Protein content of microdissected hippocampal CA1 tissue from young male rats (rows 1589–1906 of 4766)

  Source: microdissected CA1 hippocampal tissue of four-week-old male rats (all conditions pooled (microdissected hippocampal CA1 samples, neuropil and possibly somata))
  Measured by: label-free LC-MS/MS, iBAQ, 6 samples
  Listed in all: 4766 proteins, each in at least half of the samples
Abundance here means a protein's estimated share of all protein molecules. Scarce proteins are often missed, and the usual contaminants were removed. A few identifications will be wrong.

rank	gene	name	abundance (ppm)	detected in
1589	Nme3	Nucleoside diphosphate kinase	42	6/6
1590	Grm5	Metabotropic glutamate receptor 5	42	6/6
1591	Bcas1	Breast carcinoma-amplified sequence 1 homolog	42	6/6
1592	Gstz1	Maleylacetoacetate isomerase	42	6/6
1593	Pdcd10	Programmed cell death protein 10	42	6/6
1594	Cops3	COP9 signalosome complex subunit 3	42	6/6
1595	Clip2	CAP-Gly domain-containing linker protein 2	42	6/6
1596	Srgap2	SLIT-ROBO Rho GTPase-activating protein 2	42	6/6
1597	Ddx6	Probable ATP-dependent RNA helicase DDX6	41	6/6
1598	Me2	Malic enzyme	41	6/6
1599	Scai	Protein SCAI	41	6/6
1600	Abhd6	Monoacylglycerol lipase ABHD6	41	6/6
1601	Mtdh	Protein LYRIC	41	6/6
1602	Pkp4	Plakophilin 4	41	6/6
1603	Calb2	Calretinin	41	6/6
1604	Gripap1	GRIP1-associated protein 1	41	6/6
1605	Cpsf3	Cleavage and polyadenylation specificity factor subunit 3	41	6/6
1606	Pdk3		41	6/6
1607	Plgrkt	Plasminogen receptor (KT)	41	6/6
1608	Pycr3	Pyrroline-5-carboxylate reductase 3	41	6/6
1609	Rdh14	Retinol dehydrogenase 14	41	6/6
1610	Ddx17	RNA helicase	41	6/6
1611	Timm22	Mitochondrial import inner membrane translocase subunit Tim22	41	6/6
1612	Ddost	Dolichyl-diphosphooligosaccharide--protein glycosyltransferase 48 kDa subunit	41	6/6
1613	Gna13	Guanine nucleotide-binding protein subunit alpha-13	41	6/6
1614	Gnpda1	Glucosamine-6-phosphate isomerase	41	6/6
1615	Lamtor1	Ragulator complex protein LAMTOR1	41	6/6
1616	Syt12	Synaptotagmin-12	41	6/6
1617	Stoml2	Stomatin-like protein 2, mitochondrial	41	6/6
1618	Gipc1	PDZ domain-containing protein GIPC1	40	6/6
1619	Cope	Coatomer subunit epsilon	40	6/6
1620	Csde1	Cold shock domain-containing protein E1	40	6/6
1621	Emc8	ER membrane protein complex subunit 8	40	6/6
1622	Epdr1	Mammalian ependymin-related protein 1	40	6/6
1623	Pdk2	[Pyruvate dehydrogenase (acetyl-transferring)] kinase isozyme 2, mitochondrial	40	6/6
1624	Gsta4	Glutathione S-transferase alpha-4	40	6/6
1625	Lrrc4b	Leucine-rich repeat-containing protein 4B	40	6/6
1626	Cnr1	Cannabinoid receptor 1	40	6/6
1627	Cox17	Cytochrome c oxidase copper chaperone	40	6/6
1628	Psme1	Proteasome activator complex subunit 1	40	6/6
1629	Celf1	CUGBP Elav-like family member 1	40	6/6
1630	Arcn1	Coatomer subunit delta	40	6/6
1631	Eif3i	Eukaryotic translation initiation factor 3 subunit I	40	6/6
1632	Lamtor4	Ragulator complex protein LAMTOR4	40	6/6
1633	Ciapin1	Anamorsin	40	6/6
1634	DDX3Y		40	6/6
1635	Hdgf	Hepatoma-derived growth factor	40	6/6
1636	Pde1a	Phosphodiesterase	40	6/6
1637	Nucb1	Nucleobindin-1	40	6/6
1638	Stxbp5l	Syntaxin binding protein 5L	40	6/6
1639	Hars1	Histidine--tRNA ligase, cytoplasmic	40	6/6
1640	U2af2	Splicing factor U2AF subunit	40	6/6
1641	Iqsec2	IQ motif and Sec7 domain ArfGEF 2	39	6/6
1642	Elmod1	ELMO domain containing 1	39	6/6
1643	Eif3b	Eukaryotic translation initiation factor 3 subunit B	39	6/6
1644	Custos	Protein CUSTOS	39	6/6
1645	Naxd	ATP-dependent (S)-NAD(P)H-hydrate dehydratase	39	6/6
1646	Tars1	Threonine--tRNA ligase 1, cytoplasmic	39	6/6
1647	Plec	Plectin	39	6/6
1648	Plxna4	Plexin-A4	39	6/6
1649	Gcsh	Glycine cleavage system H protein, mitochondrial	39	6/6
1650	Kcnip4	Kv channel-interacting protein 4	39	6/6
1651	Prmt5	Protein arginine N-methyltransferase 5	39	6/6
1652	Sec61b		39	6/6
1653	Ubfd1	Ubiquitin domain-containing protein UBFD1	39	6/6
1654	Slc38a3	Sodium-coupled neutral amino acid transporter 3	39	6/6
1655	Hnrnpll	Heterogeneous nuclear ribonucleoprotein L-like	39	6/6
1656	Plaa	Phospholipase A-2-activating protein	39	6/6
1657	Nnt	NAD(P) transhydrogenase, mitochondrial	39	6/6
1658	Ubap2l	Atp8b2 protein	39	6/6
1659	Sec24c	SEC24 homolog C, COPII coat complex component	39	6/6
1660	Ptgds	Prostaglandin-H2 D-isomerase	39	6/6
1661	Ethe1		39	6/6
1662	Ppp1r1b	Protein phosphatase 1 regulatory subunit 1B	39	6/6
1663	Exog	Nuclease EXOG, mitochondrial	38	6/6
1664	Prxl2b	Prostamide/prostaglandin F synthase	38	6/6
1665	Nudt2	Bis(5'-nucleosyl)-tetraphosphatase [asymmetrical]	38	6/6
1666	Rangap1	RAN GTPase activating protein 1	38	6/6
1667	Nae1	NEDD8-activating enzyme E1 regulatory subunit	38	6/6
1668	Sf1	Splicing factor 1	38	6/6
1669	Agpat4	1-acyl-sn-glycerol-3-phosphate acyltransferase delta	38	6/6
1670	Inpp4a	Inositol polyphosphate-4-phosphatase type I A	38	6/6
1671	Srm	Spermidine synthase	38	6/6
1672	Eif3f	Eukaryotic translation initiation factor 3 subunit F	38	6/6
1673	Nln	Neurolysin, mitochondrial	38	6/6
1674	Higd1a	HIG1 domain family member 1A, mitochondrial	38	6/6
1675	Adprh	ADP-ribosylhydrolase ARH1	38	6/6
1676	Skic8	Superkiller complex protein 8	38	6/6
1677	Btf3	Transcription factor BTF3	37	6/6
1678	Sik3	Serine/threonine-protein kinase SIK3	37	6/6
1679	Dync1li2	Cytoplasmic dynein 1 light intermediate chain 2	37	6/6
1680	Iah1	Isoamyl acetate-hydrolyzing esterase 1 homolog	37	6/6
1681	Grin2a	Glutamate receptor ionotropic, NMDA 2A	37	6/6
1682	Snap29	Synaptosomal-associated protein 29	37	6/6
1683	Sparcl1	SPARC-like protein 1	37	6/6
1684	Gk	Glycerol kinase	37	6/6
1685	Pgam5	Serine/threonine-protein phosphatase PGAM5, mitochondrial	37	6/6
1686	Slc25a13	Electrogenic aspartate/glutamate antiporter SLC25A13, mitochondrial	37	6/6
1687	Qki	KH domain-containing RNA-binding protein QKI	37	6/6
1688	Ptgr2	Prostaglandin reductase 2	37	6/6
1689	Ufd1	Ubiquitin recognition factor in ER-associated degradation protein 1	37	6/6
1690	Grm3	Metabotropic glutamate receptor 3	37	6/6
1691	Clvs2	Clavesin-2	37	6/6
1692	Tmem35a	Novel acetylcholine receptor chaperone	37	6/6
1693	Lysmd1	LysM and putative peptidoglycan-binding domain-containing protein 1	37	6/6
1694	Sez6l2	Seizure 6-like protein 2	37	6/6
1695	Vcan	Versican core protein	37	6/6
1696	Coro7	Coronin-7	36	6/6
1697	Iscu	Iron-sulfur cluster assembly enzyme ISCU	36	6/6
1698	Dhx9	RNA helicase	36	6/6
1699	Czib	CXXC motif containing zinc binding protein	36	6/6
1700	Acaa1a/Acaa1b	3-ketoacyl-CoA thiolase A, peroxisomal	36	6/6
1701	Limd2	LIM domain-containing protein 2	36	6/6
1702	Dazap1	DAZ-associated protein 1	36	6/6
1703	Gabrg2	Gamma-aminobutyric acid receptor subunit gamma-2	36	6/6
1704	Srsf7	RCG61762, isoform CRA_a	36	6/6
1705	Mtarc2	Mitochondrial amidoxime reducing component 2	36	6/6
1706	Adcy9	Adenylate cyclase type 9	36	6/6
1707	Eif5	Eukaryotic translation initiation factor 5	36	6/6
1708	Lgals1	Galectin-1	36	6/6
1709	Bcas3	BCAS3 microtubule associated cell migration factor	36	6/6
1710	Eea1	Early endosome antigen 1	36	6/6
1711	Inpp1		36	6/6
1712	Snta1	Alpha-1-syntrophin	36	6/6
1713	Ogdhl	2-oxoglutarate dehydrogenase-like, mitochondrial	36	6/6
1714	Snx1	Sorting nexin-1	36	6/6
1715	Rab39a	small monomeric GTPase	36	6/6
1716	Kars1	Lysine--tRNA ligase	36	6/6
1717	Btbd17	BTB domain containing 17	36	6/6
1718	Coq9	Ubiquinone biosynthesis protein COQ9, mitochondrial	35	6/6
1719	Rbfox1	RNA binding protein fox-1 homolog	35	6/6
1720	Bag5	BAG family molecular chaperone regulator 5	35	6/6
1721	Enah	Protein enabled homolog	35	6/6
1722	Snx12	Sorting nexin 12	35	6/6
1723	Copa	Coatomer subunit alpha	35	6/6
1724	C1h11orf58	Small acidic protein	35	3/6
1725	Gprc5b	G protein-coupled receptor, class C, group 5, member B	35	6/6
1726	Anp32b	Acidic leucine-rich nuclear phosphoprotein 32 family member B	35	6/6
1727	LOC501282		35	6/6
1728	Ralb	Ras-related protein Ral-B	35	6/6
1729	Lamtor5	Ragulator complex protein LAMTOR5	35	6/6
1730	Sarnp	SAP domain-containing ribonucleoprotein	35	6/6
1731	Chrm1	Muscarinic acetylcholine receptor M1	35	6/6
1732	Pcnp	PEST proteolytic signal-containing nuclear protein	35	6/6
1733	B2m	Beta-2-microglobulin	35	6/6
1734	Cops7b	COP9 signalosome subunit 7B	35	6/6
1735	Rtraf	RNA transcription, translation and transport factor protein	35	6/6
1736	Camk2d	Calcium/calmodulin-dependent protein kinase type II subunit delta	35	6/6
1737	Erlin2	Erlin-2	35	6/6
1738	Kyat3	Kynurenine--oxoglutarate transaminase 3	35	6/6
1739	Cacna2d3	Voltage-dependent calcium channel subunit alpha-2/delta-3	35	6/6
1740	Txndc12	Thioredoxin domain-containing protein 12	35	6/6
1741	Acadl	Long-chain specific acyl-CoA dehydrogenase, mitochondrial	34	6/6
1742	Itm2c	Integral membrane protein 2C	34	6/6
1743	Nrip3	Nuclear receptor interacting protein 3	34	6/6
1744	Adgrl1	Adhesion G protein-coupled receptor L1	34	6/6
1745	Myo18a	Unconventional myosin-XVIIIa	34	6/6
1746	F8a1	40-kDa huntingtin-associated protein	34	6/6
1747	Slc1a4	Amino acid transporter	34	6/6
1748	Cryl1	Lambda-crystallin homolog	34	6/6
1749	Eif2s2		34	6/6
1750	Vps45	Vacuolar protein sorting-associated protein 45	34	6/6
1751	Ipo7	Importin 7	34	6/6
1752	Arpp19	cAMP-regulated phosphoprotein 19	34	6/6
1753	Ctnnd1	Catenin delta 1	34	6/6
1754	Tmed9	Transmembrane emp24 domain-containing protein 9	34	6/6
1755	S100a16		34	6/6
1756	Ipo5	Importin 5	34	6/6
1757	Prepl	Prolyl endopeptidase-like	34	6/6
1758	Apeh	Acylamino-acid-releasing enzyme	34	6/6
1759	Atp2b4	Plasma membrane calcium-transporting ATPase 4	34	6/6
1760	Vars1	Valine--tRNA ligase	34	6/6
1761	Dctn5	Dynactin subunit 5	34	6/6
1762	Ppp1r9a	Neurabin-1	34	6/6
1763	Reep1	Receptor expression-enhancing protein	34	6/6
1764	Atxn10	Ataxin-10	34	6/6
1765	Pcyt2	Ethanolamine-phosphate cytidylyltransferase	34	6/6
1766	Arhgap39	Rho GTPase-activating protein 39	34	6/6
1767	Slc7a11		34	6/6
1768	Eif3a	Eukaryotic translation initiation factor 3 subunit A	34	6/6
1769	Eif3e	Eukaryotic translation initiation factor 3 subunit E	34	6/6
1770	Wdr5	WD repeat-containing protein 5	33	6/6
1771	Dnajc11		33	6/6
1772	Ppp2r5c		33	6/6
1773	Ociad2	OCIA domain containing 2	33	6/6
1774	Bcap31		33	6/6
1775	Mag	Myelin-associated glycoprotein	33	6/6
1776	Lypla1	Acyl-protein thioesterase 1	33	6/6
1777	Rab3b	Ras-related protein Rab-3B	33	6/6
1778	Csnk1d	Casein kinase I isoform delta	33	6/6
1779	Vcl	Vinculin	33	6/6
1780	Nudcd2	NudC domain-containing protein 2	33	6/6
1781	Acaa2	3-ketoacyl-CoA thiolase, mitochondrial	33	6/6
1782	Wipi2	WD repeat domain phosphoinositide-interacting protein 2	33	6/6
1783	Cntfr	Ciliary neurotrophic factor receptor subunit alpha	33	6/6
1784	Gde1	Glycerophosphodiester phosphodiesterase 1	33	6/6
1785	Sf3b5	Splicing factor 3B subunit 5	33	5/6
1786	Arl2	ADP-ribosylation factor-like protein 2	33	6/6
1787	Ppp1r12a	Protein phosphatase 1 regulatory subunit 12A	33	6/6
1788	Calu	Calumenin	33	6/6
1789	Mthfd1	C-1-tetrahydrofolate synthase, cytoplasmic	33	6/6
1790	Snrnp70		33	6/6
1791	Rab4a	Ras-related protein Rab-4A	33	6/6
1792	Brsk1	Serine/threonine-protein kinase BRSK1	32	6/6
1793	Mt-co1	Cytochrome c oxidase subunit 1	32	6/6
1794	Kpna3	Importin subunit alpha	32	6/6
1795	Acsl3	Fatty acid CoA ligase Acsl3	32	6/6
1796	Bub3	BUB3 mitotic checkpoint protein	32	6/6
1797	Cyld	Ubiquitin carboxyl-terminal hydrolase CYLD	32	6/6
1798	Cers1	Growth differentiation factor 1	32	6/6
1799	Slc27a1	Long-chain fatty acid transport protein 1	32	6/6
1800	Mfn2	Mitofusin-2	32	6/6
1801	Itsn1	Intersectin-1	32	6/6
1802	Exoc7	Exocyst complex component 7	32	6/6
1803	Pacsin2	Protein kinase C and casein kinase substrate in neurons 2 protein	32	6/6
1804	Mtx1	Metaxin-1	32	6/6
1805	Marchf5	E3 ubiquitin-protein ligase MARCHF5	32	6/6
1806	Emc7	Endoplasmic reticulum membrane protein complex subunit 7	32	6/6
1807	Ruvbl2	RuvB-like helicase	32	6/6
1808	Sort1	Sortilin	32	6/6
1809	Eif3k	Eukaryotic translation initiation factor 3 subunit K	32	6/6
1810	Coa3	Cytochrome c oxidase assembly factor 3	32	6/6
1811	Rab2b		32	6/6
1812	Wdr48	WD repeat-containing protein 48	32	6/6
1813	Nectin1	Nectin-1	32	6/6
1814	Tp53i11	Tumor protein p53-inducible protein 11	32	6/6
1815	Comt	Catechol O-methyltransferase	32	6/6
1816	Eif3c	Eukaryotic translation initiation factor 3 subunit C	32	6/6
1817	Snx4	Sorting nexin 4	32	6/6
1818	Hycc2	Family with sequence similarity 126, member B	32	6/6
1819	Aldh3a2	Aldehyde dehydrogenase family 3 member A2	31	6/6
1820	Snx5	Sorting nexin-5	31	6/6
1821	Nmt1	Glycylpeptide N-tetradecanoyltransferase 1	31	6/6
1822	Uba5	Ubiquitin-like modifier-activating enzyme 5	31	6/6
1823	Ampd2	AMP deaminase 2	31	6/6
1824	Pls3	Plastin-3	31	6/6
1825	H2aj/H2ac25	Histone H2A.J	31	6/6
1826	Galk1	Galactokinase	31	6/6
1827	Mdp1	Magnesium-dependent phosphatase 1	31	6/6
1828	Dlgap4	Disks large-associated protein 4	31	6/6
1829	Dync1i2	Cytoplasmic dynein 1 intermediate chain 2	31	6/6
1830	Hcn1	Potassium/sodium hyperpolarization-activated cyclic nucleotide-gated channel 1	31	6/6
1831	Pam16	Presequence translocase associated motor 16	31	6/6
1832	Lrp1	Prolow-density lipoprotein receptor-related protein 1	31	6/6
1833	Hsd17b12	Very-long-chain 3-oxoacyl-CoA reductase	31	6/6
1834	Slc4a10	Sodium-driven chloride bicarbonate exchanger	31	6/6
1835	Higd2a	HIG1 hypoxia inducible domain family, member 2A	31	6/6
1836	Kpna6	Importin subunit alpha	31	6/6
1837	Ppil1	Peptidyl-prolyl cis-trans isomerase	31	6/6
1838	Ptp4a2	Protein tyrosine phosphatase type IVA 2	31	6/6
1839	Actr10	Actin-related protein 10	31	6/6
1840	Comtd1	Catechol-O-methyltransferase domain containing 1	30	6/6
1841	Bag6	Large proline-rich protein BAG6	30	6/6
1842	Coasy	Bifunctional coenzyme A synthase	30	6/6
1843	Braf	non-specific serine/threonine protein kinase	30	6/6
1844	Lta4h	Leukotriene A-4 hydrolase	30	6/6
1845	Ppp1r11	E3 ubiquitin-protein ligase PPP1R11	30	6/6
1846	Gmps	GMP synthase [glutamine-hydrolyzing]	30	6/6
1847	Lsm5	U6 snRNA-associated Sm-like protein LSm5	30	6/6
1848	Ahsg	Alpha-2-HS-glycoprotein	30	6/6
1849	Gcdh	Glutaryl-CoA dehydrogenase, mitochondrial	30	6/6
1850	Gclc	Glutamate--cysteine ligase catalytic subunit	30	6/6
1851	Pcyox1l	Pcyox1l protein	30	6/6
1852	Rer1	Protein RER1	30	5/6
1853	Cmas	N-acylneuraminate cytidylyltransferase	30	6/6
1854	Nlgn2	Neuroligin-2	30	6/6
1855	Aldh4a1	Delta-1-pyrroline-5-carboxylate dehydrogenase, mitochondrial	30	6/6
1856	Rab33b	small monomeric GTPase	30	6/6
1857	Snrpb/Snrpn	Small nuclear ribonucleoprotein-associated protein B	30	6/6
1858	Faf2	FAS-associated factor 2	30	6/6
1859	Gpx1	Glutathione peroxidase 1	30	6/6
1860	Afg3l2	AFG3 like matrix AAA peptidase subunit 2	30	6/6
1861	Ssr1	Translocon-associated protein subunit alpha	30	6/6
1862	Sumo1	Small ubiquitin-related modifier 1	30	6/6
1863	Hsd17b4	Peroxisomal multifunctional enzyme type 2	30	6/6
1864	Zyx	Zyxin	30	6/6
1865	Rabgap1	RAB GTPase activating protein 1	30	6/6
1866	Paics	Bifunctional phosphoribosylaminoimidazole carboxylase/phosphoribosylaminoimidazole succinocarboxamide synthetase	29	6/6
1867	Gnb4	Guanine nucleotide-binding protein subunit beta-4	29	6/6
1868	Ttc9b	Tetratricopeptide repeat domain 9B	29	6/6
1869	Farsb	Phenylalanine--tRNA ligase beta subunit	29	6/6
1870	Prmt8	Protein arginine methyltransferase 8	29	6/6
1871	Upf1	Regulator of nonsense transcripts 1	29	6/6
1872	Gga3	ADP-ribosylation factor-binding protein GGA3	29	6/6
1873	Sacm1l	Phosphatidylinositol-3-phosphatase SAC1	29	6/6
1874	Copb2	Coatomer subunit beta'	29	6/6
1875	Chp1	Calcineurin B homologous protein 1	29	6/6
1876	Tpm4	Tropomyosin alpha-4 chain	29	6/6
1877	Mcrip1	Mapk-regulated corepressor-interacting protein 1	29	6/6
1878	Rab33a	small monomeric GTPase	29	6/6
1879	Vamp7	Vesicle-associated membrane protein 7	29	6/6
1880	Map2k6	mitogen-activated protein kinase kinase	29	6/6
1881	Chl1	Neural cell adhesion molecule L1-like protein	29	6/6
1882	Cul5	Cullin-5	29	6/6
1883	Cpne5	Copine-5	29	6/6
1884	Grk2	G protein-coupled receptor kinase	29	6/6
1885	Pitpnm1	Membrane-associated phosphatidylinositol transfer protein 1	28	6/6
1886	Rabl6	RAB, member RAS oncogene family-like 6	28	6/6
1887	Rgs7bp	Regulator of G-protein signaling 7-binding protein	28	6/6
1888	Mars1	Methionine--tRNA ligase, cytoplasmic	28	6/6
1889	Rasgrf1	Ras-specific guanine nucleotide-releasing factor 1	28	6/6
1890	Grn	Progranulin	28	6/6
1891	M6pr	Cation-dependent mannose-6-phosphate receptor	28	6/6
1892	Mix23	Protein MIX23	28	6/6
1893	Mblac2	Acyl-coenzyme A thioesterase MBLAC2	28	6/6
1894	Mecp2	Methyl-CpG-binding protein 2	28	6/6
1895	Mlc1	Modulator of VRAC current 1	28	6/6
1896	Glrx2	Glutaredoxin-2, mitochondrial	28	6/6
1897	Ccny	Cyclin Y	28	6/6
1898	Ddx19b	RNA helicase	28	6/6
1899	Wdfy1	WD repeat and FYVE domain-containing protein 1	28	6/6
1900	Drp2	Dystrophin-related protein 2	28	6/6
1901	Acbd6	Acyl-CoA-binding domain-containing protein 6	28	6/6
1902	Cat	Catalase	28	6/6
1903	Xpo7	Exportin 7	28	6/6
1904	Tmx2	Thioredoxin-related transmembrane protein 2	28	6/6
1905	Uqcc2	Ubiquinol-cytochrome-c reductase complex assembly factor 2	27	6/6
1906	Homer2	Homer protein homolog 2	27	6/6